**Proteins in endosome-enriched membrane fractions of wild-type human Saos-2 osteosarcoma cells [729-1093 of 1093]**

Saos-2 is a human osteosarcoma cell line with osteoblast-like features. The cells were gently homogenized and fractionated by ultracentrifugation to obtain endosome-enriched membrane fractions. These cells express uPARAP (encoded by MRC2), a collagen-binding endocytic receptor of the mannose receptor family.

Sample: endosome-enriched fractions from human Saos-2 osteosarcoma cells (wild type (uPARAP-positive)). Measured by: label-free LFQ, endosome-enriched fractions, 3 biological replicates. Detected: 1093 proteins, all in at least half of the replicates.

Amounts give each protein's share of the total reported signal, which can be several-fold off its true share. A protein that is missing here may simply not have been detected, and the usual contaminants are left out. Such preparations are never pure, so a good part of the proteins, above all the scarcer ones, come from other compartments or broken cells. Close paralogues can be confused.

Rank	Gene name	Name	Amount (ppm)	Usual location
729	Cat	Catalase	85	peroxisome
730	Ddx10	Probable ATP-dependent RNA helicase DDX10	84	cytoplasm and nucleus
731	Tgfb1	Transforming growth factor beta-1 proprotein	84	secreted and extracellular space
732	Slc35b2	Adenosine 3'-phospho 5'-phosphosulfate transporter 1	84	Golgi
733	Pacsin2	Protein kinase C and casein kinase substrate in neurons protein 2	83	cytoplasm and cytoskeleton
734	Cpne8	Copine-8	83	
735	Glo1	Lactoylglutathione lyase	82	
736	Psme1	Proteasome activator complex subunit 1	82	
737	Sfxn1	Sideroflexin-1	81	mitochondrion
738	Rpl13	Large ribosomal subunit protein eL13	81	cytoplasm
739	Maoa	Amine oxidase [flavin-containing] A	81	mitochondrion
740	Ybx1	Y-box-binding protein 1	81	cytoplasm and nucleus
741	Nrp2	Neuropilin-2	81	membrane
742	Oxct1	Succinyl-CoA:3-ketoacid coenzyme A transferase 1, mitochondrial	80	mitochondrion
743	Atp5mf	ATP synthase F(0) complex subunit f, mitochondrial	80	mitochondrion
744	Gls	Glutaminase kidney isoform, mitochondrial	80	mitochondrion and cytoplasm
745	Uqcrb	Cytochrome b-c1 complex subunit 7	80	mitochondrion
746	Ilk	Scaffold protein ILK	80	cell junction and focal adhesion
747	Atp6v1e1	V-type proton ATPase subunit E 1	79	apical cell membrane and cytoplasmic vesicle
748	Ano6	Anoctamin-6	79	cell membrane
749	Aldh2	Aldehyde dehydrogenase, mitochondrial	79	mitochondrion
750	Nrp1	Neuropilin-1	79	mitochondrion and cell membrane
751	Rtel1	Regulator of telomere elongation helicase 1	79	nucleus
752	Cpt1a	Carnitine O-palmitoyltransferase 1, liver isoform	78	mitochondrion
753	Eef1d	Elongation factor 1-delta	78	nucleus
754	Copb1	Coatomer subunit beta	78	cytoplasm and Golgi
755	Sh3bgrl3	SH3 domain-binding glutamic acid-rich-like protein 3	78	cytoplasm and cytosol
756	Atp6ap1	V-type proton ATPase subunit S1	78	endoplasmic reticulum and cytoplasmic vesicle
757	Acaa2	3-ketoacyl-CoA thiolase, mitochondrial	78	mitochondrion
758	Psma1	Proteasome subunit alpha type-1	77	cytoplasm and nucleus
759	Crtap	Cartilage-associated protein	77	secreted and extracellular space
760	Itgb4	Integrin beta-4	77	cell membrane and cell junction
761	Tagln	Transgelin	77	cytoplasm
762	Lamc1	Laminin subunit gamma-1	77	secreted and extracellular space
763	Rab5a	Ras-related protein Rab-5A	76	cell membrane and early endosome membrane
764	Lamb1	Laminin subunit beta-1	75	secreted and extracellular space
765	St13	Hsc70-interacting protein	74	cytoplasm
766	Chmp5	Charged multivesicular body protein 5	74	cytoplasm and cytosol
767	Sdf2l1	Stromal cell-derived factor 2-like protein 1	74	endoplasmic reticulum
768	Txnrd1	Thioredoxin reductase 1, cytoplasmic	73	cytoplasm
769	Rpl32	Large ribosomal subunit protein eL32	73	cytoplasm
770	Sh3bp4	SH3 domain-binding protein 4	73	membrane and clathrin-coated pit
771	Ttn	Titin	73	cytoplasm and nucleus
772	Map4k4	Mitogen-activated protein kinase kinase kinase kinase 4	72	cytoplasm
773	Eif4a3	Eukaryotic initiation factor 4A-III	72	nucleus and cytoplasm
774	Slc30a7	Zinc transporter 7	72	Golgi and cytoplasmic vesicle
775	Picalm	Phosphatidylinositol-binding clathrin assembly protein	71	cell membrane and membrane
776	Grsf1	G-rich sequence factor 1	71	mitochondrion
777	Chmp2a	Charged multivesicular body protein 2a	71	late endosome membrane and cytoplasm
778	Emc3	ER membrane protein complex subunit 3	71	endoplasmic reticulum
779	Fstl1	Follistatin-related protein 1	71	secreted
780	Kras	GTPase KRas	70	cell membrane and endomembrane system
781	Gdi1	Rab GDP dissociation inhibitor alpha	70	cytoplasm and Golgi
782	Slit3	Slit homolog 3 protein	70	secreted
783	Atp6v0a2	V-type proton ATPase 116 kDa subunit a 2	70	cell membrane and endosome membrane
784	Hras	GTPase HRas	69	cell membrane and Golgi
785	Gna14	Guanine nucleotide-binding protein subunit alpha-14	69	
786	Ggt7	Glutathione hydrolase 7	69	membrane
787	Arcn1	Coatomer subunit delta	69	cytoplasm and Golgi
788	Pip5k1a	Phosphatidylinositol 4-phosphate 5-kinase type-1 alpha	68	cell membrane and cytoplasm
789	Plscr1	Phospholipid scramblase 1	67	cell membrane and nucleus
790	Stub1	E3 ubiquitin-protein ligase CHIP	67	cytoplasm and nucleus
791	Palld	Palladin	67	cytoplasm and cytoskeleton
792	Ilf2	Interleukin enhancer-binding factor 2	67	nucleus and nucleolus
793	Psmb4	Proteasome subunit beta type-4	67	cytoplasm and nucleus
794	Rpl34	Large ribosomal subunit protein eL34	65	cytoplasm and cytosol
795	Cnnm3	Metal transporter CNNM3	65	cell membrane
796	Ndufa9	NADH dehydrogenase [ubiquinone] 1 alpha subcomplex subunit 9, mitochondrial	65	mitochondrion
797	Rps26	Small ribosomal subunit protein eS26	65	cytoplasm and cytosol
798	Wfs1	Wolframin	65	endoplasmic reticulum and cytoplasmic vesicle
799	Camk2d	Calcium/calmodulin-dependent protein kinase type II subunit delta	64	cell membrane and sarcolemma
800	Rpl18	Large ribosomal subunit protein eL18	64	cytoplasm and cytosol
801	Cd44	CD44 antigen	64	cell membrane and cell projection
802	Atp9a	Probable phospholipid-transporting ATPase IIA	64	early endosome membrane and recycling endosome membrane
803	Pex11b	Peroxisomal membrane protein 11B	63	peroxisome
804	Rab32	Ras-related protein Rab-32	63	mitochondrion and cytoplasmic vesicle
805	Pepd	Xaa-Pro dipeptidase	63	
806	Parp1	Poly [ADP-ribose] polymerase 1	63	chromosome and nucleus
807	Tmbim6	Bax inhibitor 1	63	endoplasmic reticulum
808	B3gat3	Galactosylgalactosylxylosylprotein 3-beta-glucuronosyltransferase 3	63	Golgi
809	C1galt1	Glycoprotein-N-acetylgalactosamine 3-beta-galactosyltransferase 1	62	membrane
810	Epha5	Ephrin type-A receptor 5	62	cell membrane and cell projection
811	Sel1l	Protein sel-1 homolog 1	62	endoplasmic reticulum
812	Adcy9	Adenylate cyclase type 9	62	cell membrane
813	Cmpk1	UMP-CMP kinase	61	nucleus and cytoplasm
814	Rps27/Rps27l	Small ribosomal subunit protein eS27	61	cytoplasm and nucleus
815	Ndufb10	NADH dehydrogenase [ubiquinone] 1 beta subcomplex subunit 10	61	mitochondrion
816	Ube2n	Ubiquitin-conjugating enzyme E2 N	60	nucleus and cytoplasm
817	Slc38a1	Sodium-coupled neutral amino acid symporter 1	60	cell membrane
818	Psmd2	26S proteasome non-ATPase regulatory subunit 2	60	
819	Lactb	Serine beta-lactamase-like protein LACTB, mitochondrial	60	mitochondrion
820	Fxyd6	FXYD domain-containing ion transport regulator 6	59	cell membrane
821	Rdh10	Retinol dehydrogenase 10	59	microsome membrane and endoplasmic reticulum
822	Slc8a1	Sodium/calcium exchanger 1	59	cell membrane
823	Sh3glb1	Endophilin-B1	59	cytoplasm and Golgi
824	Hnrnpa3	Heterogeneous nuclear ribonucleoprotein A3	59	nucleus
825	Pc	Pyruvate carboxylase, mitochondrial	58	mitochondrion
826	Ap2s1	AP-2 complex subunit sigma	58	cell membrane and membrane
827	Hnrnpd	Heterogeneous nuclear ribonucleoprotein D0	58	nucleus and cytoplasm
828	Marchf5	E3 ubiquitin-protein ligase MARCHF5	58	mitochondrion and endoplasmic reticulum
829	Srsf3	Serine/arginine-rich splicing factor 3	58	nucleus and cytoplasm
830	Septin11	Septin-11	58	cytoplasm and cytoskeleton
831	Hprt1	Hypoxanthine-guanine phosphoribosyltransferase	57	cytoplasm
832	Col5a2	Collagen alpha-2(V) chain	57	secreted and extracellular space
833	Ndufa8	NADH dehydrogenase [ubiquinone] 1 alpha subcomplex subunit 8	57	mitochondrion
834	Ssrp1	FACT complex subunit SSRP1	57	nucleus and chromosome
835	Ppt1	Palmitoyl-protein thioesterase 1	57	lysosome and secreted
836	Mapk1	Mitogen-activated protein kinase 1	57	cytoplasm and cytoskeleton
837	Pycr1/Pycr2	Pyrroline-5-carboxylate reductase 1, mitochondrial	57	mitochondrion
838	Pa2g4	Proliferation-associated protein 2G4	56	cytoplasm and nucleus
839	Stat3	Signal transducer and activator of transcription 3	56	cytoplasm and nucleus
840	Neu1	Sialidase-1	56	lysosome and cell membrane
841	Ap2a2	AP-2 complex subunit alpha-2	56	cell membrane and membrane
842	Cdh2	Cadherin-2	55	cell membrane and sarcolemma
843	Kiaa0319l	Dyslexia-associated protein KIAA0319-like protein	55	cytoplasmic granule membrane and Golgi
844	Stx4	Syntaxin-4	55	cell membrane and cell projection
845	Trpm7	Transient receptor potential cation channel subfamily M member 7	54	cell membrane and cytoplasmic vesicle membrane
846	Eif3b	Eukaryotic translation initiation factor 3 subunit B	54	cytoplasm and stress granule
847	Cryz	Quinone oxidoreductase	54	cytoplasm
848	Afg3l2	Mitochondrial inner membrane m-AAA protease component AFG3L2	54	mitochondrion
849	Fyn	Tyrosine-protein kinase Fyn	54	cytoplasm and nucleus
850	Rpl26	Large ribosomal subunit protein uL24	54	cytoplasm
851	Dhx30	ATP-dependent RNA helicase DHX30	54	cytoplasm and mitochondrion
852	Dhx15	ATP-dependent RNA helicase DHX15	54	nucleus and nucleolus
853	Tmem165	Putative divalent cation/proton antiporter TMEM165	54	Golgi
854	Plxna1	Plexin-A1	54	cell membrane
855	Sars1	Serine--tRNA ligase, cytoplasmic	53	cytoplasm and nucleus
856	Ndufa12	NADH dehydrogenase [ubiquinone] 1 alpha subcomplex subunit 12	53	mitochondrion
857	Enah	Protein enabled homolog	53	cytoplasm and cytoskeleton
858	Rheb	GTP-binding protein Rheb	52	endomembrane system and lysosome
859	Enpp1	Ectonucleotide pyrophosphatase/phosphodiesterase family member 1	52	cell membrane and basolateral cell membrane
860	Adam9	Disintegrin and metalloproteinase domain-containing protein 9	52	cell membrane
861	Ddx39b	Spliceosome RNA helicase Ddx39b	52	nucleus and cytoplasm
862	Uqcr10	Cytochrome b-c1 complex subunit 9	52	mitochondrion
863	Gart	Trifunctional purine biosynthetic protein adenosine-3	51	
864	Kpna2	Importin subunit alpha-1	51	cytoplasm and nucleus
865	Ehd2	EH domain-containing protein 2	51	cell membrane and membrane
866	Eif3l	Eukaryotic translation initiation factor 3 subunit L	51	cytoplasm
867	Tmem59	Transmembrane protein 59	51	late endosome membrane and lysosome
868	Snx3	Sorting nexin-3	51	early endosome and cytoplasmic vesicle
869	Dhx9	ATP-dependent RNA helicase A	51	nucleus and nucleoplasm
870	Anpep	Aminopeptidase N	51	cell membrane
871	Gfpt1/Gfpt2	Glutamine--fructose-6-phosphate aminotransferase [isomerizing] 1	51	
872	Cad	Multifunctional protein CAD	51	cytoplasm and nucleus
873	Mblac2	Acyl-coenzyme A thioesterase MBLAC2	51	endoplasmic reticulum and cell membrane
874	Yars1	Tyrosine--tRNA ligase, cytoplasmic	50	cytoplasm and nucleus
875	Ormdl2	ORM1-like protein 2	50	endoplasmic reticulum
876	Twf2	Twinfilin-2	50	cytoplasm and cytoskeleton
877	Mthfd1l	Monofunctional C1-tetrahydrofolate synthase, mitochondrial	50	mitochondrion
878	Echs1	Enoyl-CoA hydratase, mitochondrial	50	mitochondrion
879	Akr1b1	Aldo-keto reductase family 1 member B1	50	cytoplasm
880	Cthrc1	Collagen triple helix repeat-containing protein 1	50	secreted and extracellular space
881	Ogfod3	2-oxoglutarate and iron-dependent oxygenase domain-containing protein 3	49	membrane
882	Mtco1	Cytochrome c oxidase subunit 1	49	mitochondrion
883	Nup210	Nuclear pore membrane glycoprotein 210	49	nucleus and nuclear pore complex
884	Adh5	Alcohol dehydrogenase class-3	49	cytoplasm
885	Srsf2	Serine/arginine-rich splicing factor 2	49	nucleus and nucleoplasm
886	Cnpy3	Protein canopy homolog 3	48	endoplasmic reticulum
887	Csnk2b	Casein kinase II subunit beta	48	nucleus
888	Pals2	Protein PALS2	47	membrane
889	Idh3a	Isocitrate dehydrogenase [NAD] subunit alpha, mitochondrial	46	mitochondrion
890	Colec12	Collectin-12	46	membrane
891	Efnb1	Ephrin-B1	46	cell membrane and membrane raft
892	Tenm2	Teneurin-2	46	cell membrane and presynaptic cell membrane
893	Cap1	Adenylyl cyclase-associated protein 1	46	cell membrane
894	Ndufb4	NADH dehydrogenase [ubiquinone] 1 beta subcomplex subunit 4	45	mitochondrion
895	Cnn2	Calponin-2	45	
896	Nars1	Asparagine--tRNA ligase, cytoplasmic	45	cytoplasm
897	Lmbrd2	G-protein coupled receptor-associated protein LMBRD2	44	cell membrane
898	Chst14	Carbohydrate sulfotransferase 14	44	Golgi
899	Hars1/Hars2	Histidine--tRNA ligase, cytoplasmic	44	cytoplasm
900	Tor1a	Torsin-1A	44	endoplasmic reticulum and nucleus
901	Ddah1	N(G),N(G)-dimethylarginine dimethylaminohydrolase 1	44	
902	Rhot2	Mitochondrial Rho GTPase 2	44	mitochondrion
903	Prkaa1	5'-AMP-activated protein kinase catalytic subunit alpha-1	44	cytoplasm and nucleus
904	Wdfy1	WD repeat and FYVE domain-containing protein 1	43	early endosome
905	Thbs1	Thrombospondin-1	43	secreted and cell surface
906	Rpl31	Large ribosomal subunit protein eL31	43	cytoplasm
907	Tubb2a	Tubulin beta-2A chain	43	cytoplasm and cytoskeleton
908	Naca	Nascent polypeptide-associated complex subunit alpha, muscle-specific form	43	cytoplasm and nucleus
909	Rhot1	Mitochondrial Rho GTPase 1	43	mitochondrion
910	Itga6	Integrin alpha-6	42	cell membrane
911	Sdf2	Stromal cell-derived factor 2	42	secreted
912	Arpc3	Actin-related protein 2/3 complex subunit 3	42	cytoplasm and cytoskeleton
913	Ndrg1	Protein NDRG1	42	cytoplasm and cytosol
914	Pi4ka	Phosphatidylinositol 4-kinase alpha	42	cytoplasm and cell membrane
915	Xpo1	Exportin-1	42	cytoplasm and nucleus
916	Golm2	Protein GOLM2	42	membrane
917	Hnrnpab	Heterogeneous nuclear ribonucleoprotein A/B	42	nucleus and cytoplasm
918	Gmfb	Glia maturation factor beta	41	
919	Cacybp	Calcyclin-binding protein	41	nucleus and cytoplasm
920	Fxr1	RNA-binding protein FXR1	41	cytoplasm and cytoplasmic ribonucleoprotein granule
921	Man1a2	Mannosyl-oligosaccharide 1,2-alpha-mannosidase IB	41	Golgi
922	Tmem14c	Transmembrane protein 14C	41	mitochondrion
923	Erlec1	Endoplasmic reticulum lectin 1	40	endoplasmic reticulum
924	Glce	D-glucuronyl C5-epimerase	40	Golgi
925	Alg5	Dolichyl-phosphate beta-glucosyltransferase	40	endoplasmic reticulum
926	Slc23a2	Solute carrier family 23 member 2	39	cell membrane
927	Rab27b	Ras-related protein Rab-27B	39	membrane and late endosome
928	Psen1/Psen2	Presenilin-1	39	endoplasmic reticulum and Golgi
929	Abi1	Abl interactor 1	38	cytoplasm and nucleus
930	Bub3	Mitotic checkpoint protein BUB3	38	nucleus and chromosome
931	Etfa	Electron transfer flavoprotein subunit alpha, mitochondrial	38	mitochondrion
932	Atp11a	Phospholipid-transporting ATPase IH	38	cell membrane and early endosome
933	Timm50	Mitochondrial import inner membrane translocase subunit TIM50	38	mitochondrion
934	Psmd11	26S proteasome non-ATPase regulatory subunit 11	38	
935	Ahcyl2/Ahcyl1	Putative adenosylhomocysteinase 3	38	cytoplasm and microsome
936	Pld3	5'-3' exonuclease PLD3	38	endoplasmic reticulum and lysosome
937	Gipc1	PDZ domain-containing protein GIPC1	37	cytoplasm and membrane
938	Acot7	Cytosolic acyl coenzyme A thioester hydrolase	37	cytoplasm and cytosol
939	Slc9a1	Sodium/hydrogen exchanger 1	37	cell membrane and basolateral cell membrane
940	Gxylt1	Glucoside xylosyltransferase 1	37	membrane
941	Fndc3b	Fibronectin type III domain-containing protein 3B	37	membrane
942	Hspa1l	Heat shock 70 kDa protein 1-like	37	
943	Pdha1	Pyruvate dehydrogenase E1 component subunit alpha, somatic form, mitochondrial	37	mitochondrion
944	Dnajc11	DnaJ homolog subfamily C member 11	36	mitochondrion
945	Impdh2	Inosine-5'-monophosphate dehydrogenase 2	36	cytoplasm and nucleus
946	Eftud2	116 kDa U5 small nuclear ribonucleoprotein component	36	nucleus
947	Dcun1d3	DCN1-like protein 3	36	cell membrane and cytoplasm
948	Erbin	Erbin	36	cell junction and hemidesmosome
949	Aars1	Alanine--tRNA ligase, cytoplasmic	36	cytoplasm and nucleus
950	Rpl24	Large ribosomal subunit protein eL24	35	cytoplasm
951	Nenf	Neudesin	35	secreted and extracellular space
952	Rab11fip5	Rab11 family-interacting protein 5	35	cytoplasm and recycling endosome membrane
953	Fasn	Fatty acid synthase	35	cytoplasm and melanosome
954	Sumf2	Inactive C-alpha-formylglycine-generating enzyme 2	35	endoplasmic reticulum
955	Nploc4	Nuclear protein localization protein 4 homolog	35	cytoplasm and cytosol
956	Ndc1	Nucleoporin NDC1	34	nucleus and nuclear pore complex
957	Slc27a4	Long-chain fatty acid transport protein 4	34	endoplasmic reticulum
958	Heg1	Protein HEG homolog 1	34	cell membrane and cell junction
959	Ankh	Mineralization regulator ANKH	34	cell membrane
960	Ppa1	Inorganic pyrophosphatase	34	cytoplasm
961	Sf3b3	Splicing factor 3B subunit 3	34	nucleus
962	Strap	Serine-threonine kinase receptor-associated protein	34	cytoplasm and nucleus
963	Aco2	Aconitate hydratase, mitochondrial	33	mitochondrion
964	Rab34	Ras-related protein Rab-34	33	cytoplasm and Golgi
965	Ndufb6	NADH dehydrogenase [ubiquinone] 1 beta subcomplex subunit 6	33	mitochondrion
966	Stxbp5	Syntaxin-binding protein 5	33	cytoplasm and cell membrane
967	Itch	E3 ubiquitin-protein ligase Itchy	33	cell membrane and cytoplasm
968	Snrpd3	Small nuclear ribonucleoprotein Sm D3	33	cytoplasm and cytosol
969	Eif3e	Eukaryotic translation initiation factor 3 subunit E	33	cytoplasm and nucleus
970	Lonp1	Lon protease homolog, mitochondrial	32	mitochondrion
971	Ppp2ca/Ppp2cb	Serine/threonine-protein phosphatase 2A catalytic subunit alpha isoform	32	cytoplasm and nucleus
972	Slc12a6	Solute carrier family 12 member 6	32	cell membrane and basolateral cell membrane
973	Eloc	Elongin-C	31	nucleus
974	Fibp	Acidic fibroblast growth factor intracellular-binding protein	31	nucleus and endomembrane system
975	Kcnn4	Intermediate conductance calcium-activated potassium channel protein 4	31	cell membrane and cell projection
976	Dbt	Lipoamide acyltransferase component of branched-chain alpha-keto acid dehydrogenase complex, mitochondrial	31	mitochondrion
977	Fbl	rRNA 2'-O-methyltransferase fibrillarin	31	nucleus and nucleolus
978	Psmd7	26S proteasome non-ATPase regulatory subunit 7	30	
979	Nf2	Merlin	30	cell membrane and cell projection
980	Spryd7	SPRY domain-containing protein 7	30	
981	Dpysl2	Dihydropyrimidinase-related protein 2	29	cytoplasm and cytosol
982	Atp5me	ATP synthase F(0) complex subunit e, mitochondrial	29	mitochondrion
983	Psmd3	26S proteasome non-ATPase regulatory subunit 3	29	
984	Bicd2	Protein bicaudal D homolog 2	29	Golgi and cytoplasm
985	Prss23	Serine protease 23	29	secreted
986	Tspo	Translocator protein	29	mitochondrion and membrane
987	Dek	Protein DEK	28	nucleus
988	Ngef	Ephexin-1	28	cytoplasm and membrane
989	Cdk5	Cyclin-dependent kinase 5	28	nucleus and cytoplasm
990	Xxylt1	Xyloside xylosyltransferase 1	28	endoplasmic reticulum
991	Golph3	Golgi phosphoprotein 3	28	Golgi and mitochondrion
992	Clcn7	H(+)/Cl(-) exchange transporter 7	28	lysosome
993	Fam162a	Protein FAM162A	28	mitochondrion
994	Sdhb	Succinate dehydrogenase [ubiquinone] iron-sulfur subunit, mitochondrial	28	mitochondrion
995	Eif3a	Eukaryotic translation initiation factor 3 subunit A	27	cytoplasm and cytoskeleton
996	Vps26a	Vacuolar protein sorting-associated protein 26A	27	cytoplasm and endosome membrane
997	Adam17	Disintegrin and metalloproteinase domain-containing protein 17	27	cell membrane and secreted
998	Ddah2	Putative hydrolase DDAH2	27	cytoplasm and mitochondrion
999	Ugcg	Ceramide glucosyltransferase	27	Golgi
1000	Lmf2	Lipase maturation factor 2	27	endoplasmic reticulum
1001	Snrnp200	U5 small nuclear ribonucleoprotein 200 kDa helicase	27	nucleus
1002	Ctps1	CTP synthase 1	26	cytoplasm and cytosol
1003	Acad9	Complex I assembly factor ACAD9, mitochondrial	26	mitochondrion
1004	Igsf3	Immunoglobulin superfamily member 3	26	membrane
1005	Atp13a3	Polyamine-transporting ATPase 13A3	25	recycling endosome membrane and early endosome membrane
1006	Ext2	Exostosin-2	25	Golgi and endoplasmic reticulum
1007	Kcnma1	Calcium-activated potassium channel subunit alpha-1	25	cell membrane
1008	Sptlc1	Serine palmitoyltransferase 1	25	endoplasmic reticulum
1009	Rrbp1	Ribosome-binding protein 1	25	endoplasmic reticulum
1010	Ndufa7	NADH dehydrogenase [ubiquinone] 1 alpha subcomplex subunit 7	25	mitochondrion
1011	Tsg101	Tumor susceptibility gene 101 protein	25	cytoplasm and early endosome membrane
1012	Psmc1	26S proteasome regulatory subunit 4	24	cytoplasm and nucleus
1013	Pdhb	Pyruvate dehydrogenase E1 component subunit beta, mitochondrial	24	mitochondrion
1014	Rab22a	Ras-related protein Rab-22A	24	endosome membrane and cell membrane
1015	Parva	Alpha-parvin	23	cell junction and focal adhesion
1016	Sel1l3	Protein sel-1 homolog 3	23	membrane
1017	Pdlim7	PDZ and LIM domain protein 7	23	cytoplasm and cytoskeleton
1018	Snx6	Sorting nexin-6	23	early endosome membrane and cytoplasmic vesicle
1019	Soat1	Sterol O-acyltransferase 1	23	endoplasmic reticulum
1020	Mat2a	S-adenosylmethionine synthase isoform type-2	22	
1021	Atp7a	Copper-transporting ATPase 1	22	Golgi and cell membrane
1022	Zdhhc5	Palmitoyltransferase ZDHHC5	22	cell membrane
1023	Psmd13	26S proteasome non-ATPase regulatory subunit 13	22	
1024	Tom1l2	TOM1-like protein 2	21	
1025	Gpd1l	Glycerol-3-phosphate dehydrogenase 1-like protein	21	cytoplasm
1026	Gorasp2	Golgi reassembly-stacking protein 2	21	Golgi and endoplasmic reticulum
1027	Hnrnpl	Heterogeneous nuclear ribonucleoprotein L	21	nucleus and nucleoplasm
1028	Psmc6	26S proteasome regulatory subunit 10B	21	cytoplasm and nucleus
1029	Coro1b	Coronin-1B	21	cytoplasm and cytoskeleton
1030	Slc12a9	Solute carrier family 12 member 9	21	cell membrane and lysosome
1031	Pfkp	ATP-dependent 6-phosphofructokinase, platelet type	21	cytoplasm
1032	Csde1	Cold shock domain-containing protein E1	21	cytoplasm and stress granule
1033	Tomm70	Mitochondrial import receptor subunit TOM70	20	mitochondrion
1034	Ddx17	Probable ATP-dependent RNA helicase DDX17	20	nucleus and nucleolus
1035	Mrpl12	Large ribosomal subunit protein bL12m	20	mitochondrion
1036	Oat	Ornithine aminotransferase, mitochondrial	20	mitochondrion
1037	Yipf3	Protein YIPF3	20	cell membrane and Golgi
1038	Ablim1	Actin-binding LIM protein 1	20	cytoplasm and cytoskeleton
1039	Tom1	Target of Myb1 membrane trafficking protein	20	cytoplasm and endosome membrane
1040	Lasp1/Nebl	LIM and SH3 domain protein 1	20	cytoplasm and cell cortex
1041	Dock7	Dedicator of cytokinesis protein 7	20	cell projection and axon
1042	Mmut	Methylmalonyl-CoA mutase, mitochondrial	20	mitochondrion and cytoplasm
1043	Pcna	Proliferating cell nuclear antigen	19	nucleus
1044	Prkcd	Protein kinase C delta type	19	cytoplasm and perinuclear region
1045	Etf1	Eukaryotic peptide chain release factor subunit 1	19	cytoplasm
1046	Atrn	Attractin	19	cell membrane
1047	Dpy19l1	Protein C-mannosyl-transferase DPY19L1	19	endoplasmic reticulum
1048	Ildr2	Immunoglobulin-like domain-containing receptor 2	19	endoplasmic reticulum and cell junction
1049	Snx18	Sorting nexin-18	19	endomembrane system and endosome membrane
1050	Tgfb2	Transforming growth factor beta-2 proprotein	19	secreted and extracellular space
1051	Csnk2a2	Casein kinase II subunit alpha'	19	nucleus and cytoplasm
1052	Myo1d	Unconventional myosin-Id	18	cytoplasm and perikaryon
1053	Pdlim5	PDZ and LIM domain protein 5	18	postsynaptic density and presynapse
1054	Snrpb/Snrpn	Small nuclear ribonucleoprotein-associated protein B	18	cytoplasm and cytosol
1055	Gfm1	Elongation factor G, mitochondrial	18	mitochondrion
1056	Farsb	Phenylalanine--tRNA ligase beta subunit	18	cytoplasm
1057	Itpr3/Itpr1	Inositol 1,4,5-trisphosphate-gated calcium channel ITPR3	18	endoplasmic reticulum and cytoplasmic vesicle
1058	Kars1	Lysine--tRNA ligase	18	cytoplasm and cytosol
1059	Atad1	Outer mitochondrial transmembrane helix translocase	18	mitochondrion and peroxisome
1060	Atp8b2	Phospholipid-transporting ATPase ID	18	cell membrane and endoplasmic reticulum
1061	Ndufa6	NADH dehydrogenase [ubiquinone] 1 alpha subcomplex subunit 6	17	mitochondrion
1062	Tapt1	Transmembrane anterior posterior transformation protein 1	17	cytoplasm and cytoskeleton
1063	Clcn6	H(+)/Cl(-) exchange transporter 6	17	late endosome membrane
1064	Grem1	Gremlin-1	17	secreted
1065	Hk2	Hexokinase-2	17	mitochondrion and cytoplasm
1066	Mylk	Myosin light chain kinase, smooth muscle	17	cytoplasm and cell projection
1067	Trip6	Thyroid receptor-interacting protein 6	16	cytoplasm and cytoskeleton
1068	Kpna4/Kpna3	Importin subunit alpha-3	16	cytoplasm and nucleus
1069	Bzw1/Bzw2	eIF5-mimic protein 2	16	
1070	Nedd4l	E3 ubiquitin-protein ligase NEDD4-like	15	cytoplasm and Golgi
1071	Stx2	Syntaxin-2	15	membrane
1072	Rcc2	Protein RCC2	15	nucleus and nucleolus
1073	Nop58	Nucleolar protein 58	15	nucleus and nucleolus
1074	Lrrn1	Leucine-rich repeat neuronal protein 1	15	membrane
1075	Cemip2	Cell surface hyaluronidase	15	cell membrane
1076	Fkbp8	Peptidyl-prolyl cis-trans isomerase FKBP8	15	mitochondrion
1077	Rars1	Arginine--tRNA ligase, cytoplasmic	14	cytoplasm and cytosol
1078	Trpm4	Transient receptor potential cation channel subfamily M member 4	14	cell membrane and endoplasmic reticulum
1079	Top1	DNA topoisomerase 1	14	nucleus and nucleolus
1080	Slc31a1	High affinity copper uptake protein 1	14	cell membrane and early endosome membrane
1081	Fhod1	FH1/FH2 domain-containing protein 1	13	cytoplasm and cytosol
1082	Ccdc134	Coiled-coil domain-containing protein 134	13	endoplasmic reticulum and secreted
1083	Kctd10/Tnfaip1/Kctd13	BTB/POZ domain-containing adapter for CUL3-mediated RhoA degradation protein 3	13	nucleus
1084	Smc3	Structural maintenance of chromosomes protein 3	13	nucleus and chromosome
1085	Gatd3	Glutamine amidotransferase-like class 1 domain-containing protein 3, mitochondrial	13	mitochondrion
1086	Leprot	Leptin receptor gene-related protein	11	Golgi and endosome membrane
1087	Hdlbp	Vigilin	11	cytoplasm and nucleus
1088	Sec31a	Protein transport protein Sec31A	9.4	cytoplasm and cytoplasmic vesicle
1089	Gspt1/Gspt2	Eukaryotic peptide chain release factor GTP-binding subunit ERF3A	9.3	
1090	Jag2/Jag1	Protein jagged-2	9.2	membrane
1091	Atp6v1h	V-type proton ATPase subunit H	8.8	cytoplasmic vesicle and clathrin-coated vesicle membrane
1092	Csnk1g3/Csnk1g2	Casein kinase I isoform gamma-3	8.5	cytoplasm
1093	Tnik	Traf2 and NCK-interacting protein kinase	7.8	nucleus and cytoplasm